== flgK (Flagellar hook-associated protein 1), Bacillus subtilis ==

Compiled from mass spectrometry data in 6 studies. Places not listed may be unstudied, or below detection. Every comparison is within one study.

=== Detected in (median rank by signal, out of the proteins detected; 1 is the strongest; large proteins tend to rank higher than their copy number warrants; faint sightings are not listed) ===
cultured cells: no. 480 of 890 (3 studies, 140 to 640)
pellicle biofilm: no. 1100 of 2500 (1 study)

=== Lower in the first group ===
subtilin-induced IsaA production (2 h) vs non-induced — cytosolic fraction of Bacillus subtilis 168 carrying pRAG3::isaA grown in LB medium — quantified only in non-induced (n=3)
3% ethanol (60 min) vs untreated — Bacillus subtilis PY79 wild-type cells — 1.8x (n=3)
20 h vs 8 h of biofilm growth — pellicle biofilm of Bacillus subtilis NCIB 3610 — 4x (n=3)
32 h vs 8 h of biofilm growth — pellicle biofilm of Bacillus subtilis NCIB 3610 — 5.8x (n=3)